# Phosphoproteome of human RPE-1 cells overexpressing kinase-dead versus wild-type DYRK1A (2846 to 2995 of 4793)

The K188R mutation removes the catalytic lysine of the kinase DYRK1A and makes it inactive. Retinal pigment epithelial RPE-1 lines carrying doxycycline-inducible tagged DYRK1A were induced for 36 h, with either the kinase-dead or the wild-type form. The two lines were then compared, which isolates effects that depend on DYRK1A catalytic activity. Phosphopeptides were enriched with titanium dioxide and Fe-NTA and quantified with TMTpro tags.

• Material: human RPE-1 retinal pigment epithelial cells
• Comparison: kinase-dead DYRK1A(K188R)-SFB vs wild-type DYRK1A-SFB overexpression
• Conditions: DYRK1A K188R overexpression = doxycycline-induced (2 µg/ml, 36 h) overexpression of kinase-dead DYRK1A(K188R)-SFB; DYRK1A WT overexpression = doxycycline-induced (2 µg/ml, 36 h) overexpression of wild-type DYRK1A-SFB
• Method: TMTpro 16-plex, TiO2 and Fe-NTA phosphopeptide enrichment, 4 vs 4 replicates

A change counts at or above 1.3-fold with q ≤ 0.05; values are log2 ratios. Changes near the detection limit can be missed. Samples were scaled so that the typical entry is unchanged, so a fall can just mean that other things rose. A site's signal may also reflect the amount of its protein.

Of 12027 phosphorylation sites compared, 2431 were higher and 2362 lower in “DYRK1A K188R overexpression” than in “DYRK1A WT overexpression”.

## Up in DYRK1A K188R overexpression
gene	site	accession	log2_fold_change	replicates_agreeing	q
BAZ1B	S947	Q9UIG0	+0.8	4/4	0.04
EEIG2	S228	Q5T8I3	+0.8	4/4	0.03
ANKRD17	S1709	O75179	+0.8	4/4	6e-05
PBRM1	S1405	Q86U86	+0.8	4/4	0.0005
CASP8AP2	T1549 and/or T1552	Q9UKL3	+0.8	4/4	0.05
ARHGAP29	S1144	Q52LW3	+0.8	4/4	0.0002
AHNAK2	S4642	Q8IVF2	+0.8	4/4	0.0002
RIN1	S258	Q13671	+0.8	4/4	0.002
NCOR1	S1018	A0A088AWL3	+0.8	4/4	0.01
MKI67	T1335	P46013	+0.8	4/4	0.004
NCOR2	S1251	C9JFD3	+0.8	4/4	0.001
LIG1	S819	P18858	+0.8	4/4	0.04
TMX2	S211	Q9Y320	+0.8	4/4	0.007
ZNF827	T506	Q17R98	+0.8	4/4	0.0007
RACGAP1	S203	Q9H0H5	+0.8	4/4	0.0006
MYSM1	S40	Q5VVJ2	+0.8	4/4	0.04
CORO7-PAM16	S465	A0A0A6YYL4	+0.8	4/4	0.002
TP53BP1	S1068	Q12888	+0.8	4/4	0.02
STIP1	S481	P31948	+0.8	4/4	0.008
MRTFB	S66	Q9ULH7	+0.8	4/4	0.0001
TCF12	S333	Q99081	+0.8	4/4	0.002
ANKLE2	S268	Q86XL3	+0.8	4/4	0.0001
MARK1	S414	Q9P0L2	+0.8	4/4	0.004
ZNF775	S71	Q96BV0	+0.8	4/4	0.02
MANBAL	S72	Q9NQG1	+0.8	4/4	0.0005
RPAP1	S72	Q9BWH6	+0.8	4/4	0.001
PCM1	S116	Q15154	+0.8	4/4	0.0001
CUL9	S947	Q8IWT3	+0.8	4/4	0.009
BAZ1B	T945	Q9UIG0	+0.8	4/4	0.02
RFX5	S347	P48382	+0.8	4/4	0.01
OCIAD1	S108	Q9NX40	+0.8	4/4	0.0004
RACGAP1	S206	Q9H0H5	+0.8	4/4	0.005
SMC1A	S957	Q14683	+0.8	4/4	0.02
RIF1	S1579	Q5UIP0	+0.8	4/4	0.0007
AMBRA1	S639	Q9C0C7	+0.8	4/4	0.0002
KIF1B	S1655	O60333	+0.8	4/4	0.02
MAP3K3	S176	Q99759	+0.8	4/4	0.04
FEN1	S352	P39748	+0.8	4/4	0.01
DNAJC2	S63	Q99543	+0.8	4/4	0.02
KPNA2	S490	P52292	+0.8	4/4	0.002
EIF4B	S488	P23588	+0.8	4/4	0.03
TBX2	S360	Q13207	+0.8	4/4	0.02
GPKOW	T216	Q92917	+0.8	4/4	0.002
CEP170B	S493	J3KQR7	+0.8	4/4	0.0002
CTTNBP2	S1524	Q8WZ74	+0.8	4/4	0.02
MAP1B	T1949	P46821	+0.8	4/4	0.0007
NCOR2	S2393	C9JFD3	+0.8	4/4	0.004
VEPH1	T422	Q14D04	+0.8	4/4	0.0001
TAF15	S432	Q92804	+0.8	4/4	0.01
RFX7	S418	Q2KHR2	+0.8	4/4	0.005
STMN1	S46	P16949	+0.8	4/4	0.0002
ACSF2	S17 and/or S18	Q96CM8	+0.8	4/4	0.0002
ZNF687	S1106	Q8N1G0	+0.8	4/4	0.03
TOPORS	S718	Q9NS56	+0.8	4/4	0.02
TMPO	S168	P42167	+0.8	4/4	0.01
ARHGEF40	T1517	Q8TER5	+0.8	4/4	0.008
IFT88	S744	Q13099	+0.8	4/4	0.0006
HN1	S88	J3KT51	+0.8	4/4	0.01
ZCCHC8	T496	Q6NZY4	+0.8	4/4	0.004
C2orf49	S193	Q9BVC5	+0.8	4/4	0.004
TAF3	S278	Q5VWG9	+0.8	4/4	0.004
PLEKHA6	S867	Q9Y2H5	+0.8	4/4	0.001
SRRM2	S913	Q9UQ35	+0.8	4/4	0.003
SCAMP1	S112	O15126	+0.8	4/4	0.03
KIF23	S924	Q02241	+0.8	4/4	0.0005
MAP7D3	S524	Q8IWC1	+0.8	4/4	0.001
NOP2	S786	P46087	+0.8	4/4	0.001
KIN	S238	O60870	+0.8	4/4	0.0007
MCM3AP	S538	O60318	+0.8	4/4	0.001
ERCC6L	S820	Q2NKX8	+0.8	4/4	0.003
BCL9L	T129	Q86UU0	+0.8	4/4	0.003
KAT6A	S473	Q92794	+0.8	4/4	0.006
ALYREF	S8	Q86V81	+0.8	4/4	0.008
SKA3	S318	Q8IX90	+0.8	4/4	0.03
EGFR	S994	E9PFD7	+0.8	4/4	0.0006

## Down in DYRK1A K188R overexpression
gene_name	residue	protein_id	log2_fold_change	replicates_agreeing	q
PDLIM4	S116	P50479	-0.7	4/4	0.001
CTNND1	S268	O60716	-0.7	4/4	0.001
HLA-A	S359	P04439	-0.7	4/4	0.001
CBARP	S299	Q8N350	-0.7	4/4	0.001
RCC1	S11	P18754	-0.7	4/4	0.001
ICE1	S1712	Q9Y2F5	-0.7	4/4	0.0005
ADCY6	S576	O43306	-0.7	4/4	0.001
PUS1	S415	Q9Y606	-0.7	4/4	0.01
HNRNPA1	S6	P09651	-0.7	4/4	0.02
RAB5A	S193	P20339	-0.7	4/4	0.01
CCNYL1	S112	Q8N7R7	-0.7	4/4	0.007
SLC9A1	S693	P19634	-0.7	4/4	0.02
C12orf43	S134	F5H3K2	-0.7	4/4	0.0003
LMO7	S246	Q8WWI1	-0.7	4/4	0.0002
CDC42BPA	S1721	Q5VT25	-0.7	4/4	0.0004
ADD1	S12	P35611	-0.7	4/4	0.01
NOLC1	S698	Q14978	-0.7	4/4	0.02
ZC3H13	S621	Q5T200	-0.7	4/4	0.04
ZMYM2	S838	Q9UBW7	-0.7	4/4	0.03
DST	S2553	Q03001	-0.7	4/4	0.0003
LIMA1	S507	Q9UHB6	-0.7	4/4	0.001
TMF1	S333	P82094	-0.7	4/4	0.009
ANXA2	S184	P07355	-0.7	4/4	0.0003
SCAF11	S608	Q99590	-0.7	4/4	0.03
SCAMP3	S76	O14828	-0.7	4/4	0.001
RAPGEF2	S960	Q9Y4G8	-0.7	4/4	0.005
TNKS1BP1	S1621	Q9C0C2	-0.7	4/4	0.001
PIP5K1A	S71	Q99755	-0.7	4/4	0.007
USP10	S211	Q14694	-0.7	4/4	0.002
ANKHD1	S1593	Q8IWZ3	-0.7	4/4	0.002
PTPRO	S402 and/or S403 and/or S406	Q16827	-0.7	4/4	0.04
BCLAF1	S268	Q9NYF8	-0.7	4/4	0.001
YTHDC1	S318	Q96MU7	-0.7	4/4	0.0009
SEC31A	S799	O94979	-0.7	4/4	0.0007
ACTB	S368	P60709	-0.7	4/4	0.002
MYOF	S731	Q9NZM1	-0.7	4/4	0.001
SLC26A6	S752	Q9BXS9	-0.7	4/4	0.02
CDC42EP1	S121	Q00587	-0.7	4/4	0.001
CTNNA1	S668	P35221	-0.7	4/4	0.01
CELSR2	S2648	Q9HCU4	-0.7	4/4	0.02
OFD1	S954	O75665	-0.7	4/4	0.0009
SCARF2	S653	A0A096LNX8	-0.7	4/4	0.003
TRIP10	S296	Q15642	-0.7	4/4	0.002
PRRC2A	S1089	P48634	-0.7	4/4	0.002
ZBTB44	S161	Q8NCP5	-0.7	4/4	0.001
SHROOM3	S676	Q8TF72	-0.7	4/4	0.006
RUSC2	S536	Q8N2Y8	-0.7	4/4	0.002
GATAD2A	S100	Q86YP4	-0.7	4/4	0.0002
YEATS2	S473	Q9ULM3	-0.7	4/4	0.003
IFNAR1	S495	P17181	-0.7	4/4	0.0004
ZNF594	S637	Q96JF6	-0.7	4/4	0.0007
SLTM	S344	Q9NWH9	-0.7	4/4	0.003
PLEKHG2	S90	Q9H7P9	-0.7	4/4	0.009
MAP4	S937	P27816	-0.7	4/4	0.002
ITSN2	S872	A0A087WVF7	-0.7	4/4	0.0002
SLC1A5	S535	Q15758	-0.7	4/4	0.0004
MPRIP	S619	Q6WCQ1	-0.7	4/4	0.0009
NRP1	S894	O14786	-0.7	4/4	0.0004
AKAP13	S1876	Q12802	-0.7	4/4	0.008
CIC	S2291	Q96RK0	-0.7	4/4	0.02
ARHGEF11	T254	O15085	-0.7	4/4	0.0004
MAST2	S209	Q6P0Q8	-0.7	4/4	0.005
PPP1R9B	S100	Q96SB3	-0.7	4/4	0.004
LUZP1	S956	Q86V48	-0.7	4/4	0.003
CIC	S768	Q96RK0	-0.6	4/4	0.0008
GOLGB1	S17	Q14789	-0.6	4/4	0.01
CLIP2	S209	Q9UDT6	-0.6	4/4	0.007
THRAP3	S575	Q9Y2W1	-0.6	4/4	0.0003
NSUN5P2	T258	Q63ZY6	-0.6	4/4	0.005
AHNAK	S5448	Q09666	-0.6	4/4	0.0003
SGTA	T81	O43765	-0.6	4/4	0.002
SLC16A2	T80	P36021	-0.6	4/4	0.003
CCDC9B	S55	Q6ZUT6	-0.6	4/4	0.004
MTDH	T492	Q86UE4	-0.6	4/4	0.003
EFR3A	S694	Q14156	-0.6	4/4	0.002